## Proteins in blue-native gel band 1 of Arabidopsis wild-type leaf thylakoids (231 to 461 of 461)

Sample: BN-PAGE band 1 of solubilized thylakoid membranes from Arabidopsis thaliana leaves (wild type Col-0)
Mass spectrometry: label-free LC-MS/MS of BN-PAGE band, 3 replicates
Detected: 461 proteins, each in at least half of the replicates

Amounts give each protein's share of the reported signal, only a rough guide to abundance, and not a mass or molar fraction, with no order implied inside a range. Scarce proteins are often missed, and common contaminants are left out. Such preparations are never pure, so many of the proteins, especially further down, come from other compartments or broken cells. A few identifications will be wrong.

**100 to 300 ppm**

| gene | protein name |
| --- | --- |
| ARASP2 | Probable membrane metalloprotease ARASP2, chloroplastic |
| At2g46915 | DUF3754 family protein, putative (DUF3754) |
| At3g01060 | Lysine-tRNA ligase |
| At5g11840 | YCF36, putative (DUF1230) |
| ATJ3/ATJ2 | Chaperone protein dnaJ 3 |
| cox2arabC |  |
| CYP26-2 | Peptidyl-prolyl cis-trans isomerase CYP26-2, chloroplastic |
| FAD6 | Omega-6 fatty acid desaturase, chloroplastic |
| PES1 | Phytyl ester synthase 1, chloroplastic |
| PETs | Polyprotein of EF-Ts, chloroplastic |
| PHS2 | Alpha-glucan phosphorylase 2, cytosolic |
| PNSL4 | Photosynthetic NDH subunit of lumenal location 4, chloroplastic |
| PRXQ | Peroxiredoxin Q, chloroplastic |
| RPL1 | Large ribosomal subunit protein uL1c |
| RPL6 | Large ribosomal subunit protein uL6c |
| rps4 | Small ribosomal subunit protein uS4c |
| RRL | Protein RETARDED ROOT GROWTH-LIKE |
| TMN12 | Transmembrane 9 superfamily member 12 |
| TPT | Triose phosphate/phosphate translocator TPT, chloroplastic |

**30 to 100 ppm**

| gene | name |
| --- | --- |
| ABCB29 | ABC transporter B family member 29, chloroplastic |
| ABCG36/ABCG35 | ABC transporter G family member 36 |
| ANTR1 | Sodium-dependent phosphate transport protein 1, chloroplastic |
| AOC3 | Allene oxide cyclase 3, chloroplastic |
| AOC4 | Allene oxide cyclase 4, chloroplastic |
| AOX4 | Ubiquinol oxidase 4, chloroplastic/chromoplastic |
| ASP5 | Aspartate aminotransferase, chloroplastic |
| At1g18060 | Uncharacterized protein |
| At1g50450 | Saccharopine dehydrogenase NADP binding domain-containing protein |
| At1g64430 | AT1G64430 protein |
| At2g17972 | Expressed protein |
| At2g20920 | (thale cress) hypothetical protein |
| At2g21530 | At2g21530 |
| At2g26340 | Expressed protein |
| AT2G32640 | SUPPRESSOR OF ZEAXANTHIN-LESS 1,lycopene beta-cylcase |
| AT2G34430.1 | light-harvesting chlorophyll-protein complex II subunit B1,LIGHT-HARVESTING CHLOROPHYLL-PROTEIN COMPLEX II SUBUNIT B1 |
| At2g34460 | Uncharacterized protein At2g34460, chloroplastic |
| At2g35410 | Putative chloroplast RNA binding protein |
| AT2G35660.1 |  |
| At2g41040 | Uncharacterized methyltransferase At2g41040, chloroplastic |
| At2g44870 | Expressed protein |
| At2g46100 | (thale cress) hypothetical protein |
| At3g20820 | Leucine-rich repeat-containing N-terminal plant-type domain-containing protein |
| At3g24190 | AT3g24190/MUJ8_17 |
| At3g47520 | Malate dehydrogenase, chloroplastic |
| At3g50790 | Putative LEA protein |
| At3g51580 | (thale cress) hypothetical protein |
| At3g53470 | 2,3-bisphosphoglycerate-independent phosphoglycerate mutase |
| At3g57050 | Cystathionine beta-lyase, chloroplastic |
| AT4G00860.1 | Arabidopsis thaliana ozone-induced protein 1 |
| At4g10000 | Thioredoxin family protein |
| At4g13200 | Uncharacterized protein At4g13200, chloroplastic |
| At4g13550 | Uncharacterized protein At4g13550 |
| At4g24090 | Uncharacterized protein AT4g24090 |
| At4g24930 | Thylakoid lumenal 17.9 kDa protein, chloroplastic |
| At4g25900 | glucose-6-phosphate 1-epimerase |
| At4g28025 | Uncharacterized protein At4g28025 |
| At4g28740 | LOW PSII ACCUMULATION-like protein |
| At4g31210 | DNA topoisomerase |
| AT4G38350.1 | Niemann-Pick disease type C1-2 |
| At5g06220 | Uncharacterized protein At5g06220 |
| At5g19540 | Thermosome subunit gamma |
| AT5G20140 | haem-binding protein 5 |
| At5g27560 | DUF1995 domain protein, putative (DUF1995) |
| At5g35970 | AT5G35970 protein |
| AT5G37360.1 |  |
| At5g38520 | AB hydrolase-1 domain-containing protein |
| At5g42765 | Uncharacterized protein |
| At5g46580 | Pentatricopeptide repeat-containing protein At5g46580, chloroplastic |
| At5g48790 | LOW PSII ACCUMULATION protein (DUF1995) |
| AT5G63040.2 |  |
| BCA1 | Beta carbonic anhydrase 1, chloroplastic |
| BCA2 | Beta carbonic anhydrase 2, chloroplastic |
| BIP2/BIP1 | Heat shock 70 kDa protein BIP2 |
| CARB | Carbamoyl phosphate synthase arginine-specific large chain, chloroplastic |
| CAT3 | Catalase-3 |
| CCD4 | Probable carotenoid cleavage dioxygenase 4, chloroplastic |
| CGLD27 | Protein CONSERVED IN THE GREEN LINEAGE AND DIATOMS 27, chloroplastic |
| CHLD | Magnesium-chelatase subunit ChlD, chloroplastic |
| CNX1 | Calnexin homolog 1 |
| CPN60B2/CPN60B1/CPN60B3 | Chaperonin 60 subunit beta 2, chloroplastic |
| CRR42 | Protein CHLORORESPIRATORY REDUCTION 42, chloroplastic |
| CuAOzeta | Amine oxidase [copper-containing] zeta, peroxisomal |
| CURT1C | Protein CURVATURE THYLAKOID 1C, chloroplastic |
| CURT1D | Protein CURVATURE THYLAKOID 1D, chloroplastic |
| CYP97A3 | Protein LUTEIN DEFICIENT 5, chloroplastic |
| CYP97B3 | Cytochrome P450 97B3, chloroplastic |
| CYP97C1 | Carotene epsilon-monooxygenase, chloroplastic |
| DEGP1 | Protease Do-like 1, chloroplastic |
| DEGP2 | Protease Do-like 2, chloroplastic |
| DJA6 | Chaperone protein dnaJ A6, chloroplastic |
| DXS | 1-deoxy-D-xylulose-5-phosphate synthase, chloroplastic |
| FAD7 | sn-2 acyl-lipid omega-3 desaturase (ferredoxin), chloroplastic |
| FBA3 | Fructose-bisphosphate aldolase 3, chloroplastic |
| FC2 | Ferrochelatase-2, chloroplastic |
| FCLY | Farnesylcysteine lyase |
| FDH1 | Formate dehydrogenase, chloroplastic/mitochondrial |
| FFC | Signal recognition particle subunit SRP54, chloroplastic |
| FKBP17-2 | Peptidyl-prolyl cis-trans isomerase FKBP17-2, chloroplastic |
| FLA8 | Fasciclin-like arabinogalactan protein 8 |
| GAPA2 | Glyceraldehyde-3-phosphate dehydrogenase GAPA2, chloroplastic |
| GAPC2/GAPC1 | Glyceraldehyde-3-phosphate dehydrogenase GAPC2, cytosolic |
| GDPDL1 | Glycerophosphodiester phosphodiesterase GDPDL1 |
| GLDP1 | Glycine dehydrogenase (decarboxylating) 1, mitochondrial |
| GPX1/GPX7 | Phospholipid hydroperoxide glutathione peroxidase 1, chloroplastic |
| GWD3 | Phosphoglucan, water dikinase, chloroplastic |
| HCF136 | Photosystem II stability/assembly factor HCF136, chloroplastic |
| HSP70-6 | Heat shock 70 kDa protein 6, chloroplastic |
| HSP90-5 | Heat shock protein 90-5, chloroplastic |
| LCKB2 | Sphingoid long-chain bases kinase 2, mitochondrial |
| LHCA2 | Photosystem I chlorophyll a/b-binding protein 2, chloroplastic |
| LHCB3 | Chlorophyll a-b binding protein 3, chloroplastic |
| LLP | Lectin-like protein |
| LPD2/LPD1 | Dihydrolipoyl dehydrogenase 2, chloroplastic |
| LUT2 | Lycopene epsilon cyclase, chloroplastic |
| MDAR4 | Monodehydroascorbate reductase 4, peroxisomal |
| MPPbeta | Probable mitochondrial-processing peptidase subunit beta, mitochondrial |
| ndhJ | NAD(P)H-quinone oxidoreductase subunit J, chloroplastic |
| ndhN | NAD(P)H-quinone oxidoreductase subunit N, chloroplastic |
| ndhO | NAD(P)H-quinone oxidoreductase subunit O, chloroplastic |
| ndhS | NAD(P)H-quinone oxidoreductase subunit S, chloroplastic |
| OSCA3.1 | Hyperosmolality-gated Ca2+ permeable channel 3.1 |
| PAP12 | Probable plastid-lipid-associated protein 12, chloroplastic |
| PAP5 | Probable plastid-lipid-associated protein 5, chloroplastic |
| PATL1 | Patellin-1 |
| PES2 | Phytyl ester synthase 2, chloroplastic |
| petB | Cytochrome b6 |
| PGDH1/PGDH3 | D-3-phosphoglycerate dehydrogenase 1, chloroplastic |
| PGRL1B | PGR5-like protein 1B, chloroplastic |
| PLR1 | Pyridoxal reductase, chloroplastic |
| PMDH1 | Malate dehydrogenase 1, peroxisomal |
| POP2 | Gamma-aminobutyrate transaminase POP2, mitochondrial |
| PPH1 | Protein phosphatase 2C 57 |
| PPOX2 | Protoporphyrinogen oxidase 2, chloroplastic/mitochondrial |
| PSY1 | Phytoene synthase 1, chloroplastic |
| PTAC2 | Pentatricopeptide repeat-containing protein At1g74850, chloroplastic |
| PYG7 | Tetratricopeptide repeat domain-containing protein PYG7, chloroplastic |
| RBCS-1A | Ribulose bisphosphate carboxylase small subunit 1A, chloroplastic |
| RBCS-2B/RBCS-3B | Ribulose bisphosphate carboxylase small subunit 2B, chloroplastic |
| RER4 | Protein RETICULATA-RELATED 4, chloroplastic |
| RPL17 | Large ribosomal subunit protein bL17c |
| RPL24 | Large ribosomal subunit protein uL24c |
| RPL27 | Large ribosomal subunit protein bL27c |
| RPL4 | Large ribosomal subunit protein uL4c |
| RPN2 | Dolichyl-diphosphooligosaccharide--protein glycosyltransferase subunit 2 |
| RPP2A | Large ribosomal subunit protein P2z |
| RPS1 | Small ribosomal subunit protein bS1c |
| RPS18A | Small ribosomal subunit protein uS13z/uS13y/uS13x |
| SBT1.8 | Subtilisin-like protease SBT1.8 |
| SECE1 | Preprotein translocase subunit SECE1 |
| SHM2 | Serine hydroxymethyltransferase 2, mitochondrial |
| SPP | Stromal processing peptidase, chloroplastic |
| SQD2 | Sulfoquinovosyl transferase SQD2 |
| STR10 | Rhodanese-like domain-containing protein 10 |
| STR9 | Rhodanese-like domain-containing protein 9, chloroplastic |
| TATA | Sec-independent protein translocase protein TATA, chloroplastic |
| THI1 | Thiamine thiazole synthase, chloroplastic |
| TMN9/TMN8 | Transmembrane 9 superfamily member 9 |
| TOM40-1 | Mitochondrial import receptor subunit TOM40-1 |
| TPC1 | Two pore calcium channel protein 1 |
| TUBB8/TUBB7/TUBB4/… | Tubulin beta-8 chain |
| VDAC1 | Mitochondrial outer membrane protein porin 1 |
| VDE1 | Violaxanthin de-epoxidase, chloroplastic |
| VTE1 | Tocopherol cyclase, chloroplastic |
| ycf3 | Photosystem I assembly protein Ycf3 |

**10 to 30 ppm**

| symbol | protein |
| --- | --- |
| ABCC14/ABCC4 | ABC transporter C family member 14 |
| ALB3 | Inner membrane protein ALBINO3, chloroplastic |
| At1g22410 | Phospho-2-dehydro-3-deoxyheptonate aldolase |
| At1g26850 | Probable methyltransferase PMT2 |
| At1g31410 | ENLARGED FIL EXPRESSION DOMAIN 2 |
| At1g33590 | Leucine-rich repeat (LRR) family protein |
| At1g48610 | Putative DNA-binding protein At1g48610 |
| At1g52510 | (thale cress) hypothetical protein |
| At1g52590 | DCC family protein At1g52590, chloroplastic |
| AT1G65540.3 | leucine zipper-EF-hand-containing transmembrane protein 2 |
| At1g73740 | Glycosyltransferase |
| At2g38780 | Cytochrome C oxidase subunit |
| At3g15020/At1g53240 | Malate dehydrogenase 2, mitochondrial |
| At3g18390 | embryo defective 1865 |
| At5g02940 | Putative ion channel POLLUX-like 1 |
| At5g05200 | Uncharacterized aarF domain-containing protein kinase At5g05200, chloroplastic |
| At5g59870/RAT5/At4g27230/… | Probable histone H2A.7 |
| atpH | ATP synthase subunit c, chloroplastic |
| CAT2 | Catalase-2 |
| CLPR3 | ATP-dependent Clp protease proteolytic subunit-related protein 3, chloroplastic |
| COBL7 | COBRA-like protein 7 |
| CPN60A1 | Chaperonin 60 subunit alpha 1, chloroplastic |
| DHS2 | Phospho-2-dehydro-3-deoxyheptonate aldolase 2, chloroplastic |
| FAX3 | Protein FATTY ACID EXPORT 3, chloroplastic |
| GDPDL3 | Glycerophosphodiester phosphodiesterase GDPDL3 |
| GLU1 | Ferredoxin-dependent glutamate synthase 1, chloroplastic/mitochondrial |
| GNAT5 | GCN5-related N-acetyltransferase 5, chloroplastic |
| HP30-2 | Chloroplastic import inner membrane translocase subunit HP30-2 |
| HSP70-17 | Heat shock 70 kDa protein 17 |
| LIR1 | Light-regulated protein 1, chloroplastic |
| LPA3 | Protein LPA3 |
| MET1 | Protein MET1, chloroplastic |
| MIC60 | MICOS complex subunit MIC60, mitochondrial |
| MSR4 | Peptide methionine sulfoxide reductase A4, chloroplastic |
| NADP-ME2/NADP-ME3 | NADP-dependent malic enzyme 2 |
| NDPK3/NDK4 | Nucleoside diphosphate kinase III, chloroplastic/mitochondrial |
| PDAT1 | Phospholipid:diacylglycerol acyltransferase 1 |
| PGK1 | Phosphoglycerate kinase 1, chloroplastic |
| PLGG1 | Plastidal glycolate/glycerate translocator 1, chloroplastic |
| PTST | Protein PTST homolog 3, chloroplastic |
| PUMP1 | Mitochondrial uncoupling protein 1 |
| RABD2B/RABD2C/RABD2A/… | Ras-related protein RABD2b |
| RER5 | Protein RETICULATA-RELATED 5, chloroplastic |
| RNJ | Ribonuclease J |
| rpl22 | Large ribosomal subunit protein uL22c |
| RPL29 | Large ribosomal subunit protein uL29c |
| RPL9B | Large ribosomal subunit protein uL6z/uL6y |
| RPS14A/RPS14C | Small ribosomal subunit protein uS11z |
| RPS27AB/RPS27AC/RPS27AA | Ubiquitin-ribosomal protein eS31y fusion protein |
| rps7-A | Small ribosomal subunit protein uS7cz/uS7cy |
| SLP1 | Shewanella-like protein phosphatase 1 |
| TERC | Thylakoid membrane protein TERC, chloroplastic |
| TKL-1 | Transketolase-1, chloroplastic |
| VIPP1 | Membrane-associated protein VIPP1, chloroplastic |
| VSR1/VSR3/VSR4 | Vacuolar-sorting receptor 1 |
| ZDS1 | Zeta-carotene desaturase, chloroplastic/chromoplastic |

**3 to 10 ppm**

| gene | protein |
| --- | --- |
| ADG2 | Glucose-1-phosphate adenylyltransferase large subunit 1, chloroplastic |
| At2g32240 | At2g32240/F22D22.1 |
| At5g13030 | Selenoprotein O |
| CCB3 | Protein COFACTOR ASSEMBLY OF COMPLEX C SUBUNIT B CCB3, chloroplastic |
| CYP37 | Peptidyl-prolyl cis-trans isomerase CYP37, chloroplastic |
| FLA13/FLA9 | Fasciclin-like arabinogalactan protein 13 |
| MFP1 | MAR-binding filament-like protein 1 |
| PPR4 | Pentatricopeptide repeat-containing protein At5g04810, chloroplastic |
| rpl23-A | Large ribosomal subunit protein uL23cz/uL23cy |

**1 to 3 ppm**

| symbol | protein |
| --- | --- |
| ATPC | ATP synthase subunit gamma, mitochondrial |
| PSAE1 | Photosystem I reaction center subunit IV A, chloroplastic |